== Neurospora crassa mdv1, Mitochondrial division protein 1 ==

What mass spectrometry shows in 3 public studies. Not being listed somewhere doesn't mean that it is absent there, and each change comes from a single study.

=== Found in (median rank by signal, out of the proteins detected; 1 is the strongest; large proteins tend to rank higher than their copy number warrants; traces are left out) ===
- cultured cells — #1400 of 3200 (2 studies, 1400 to 1500)
- mycelium — #1500 of 3600 (1 study)
- conidia — #1600 of 3600 (1 study)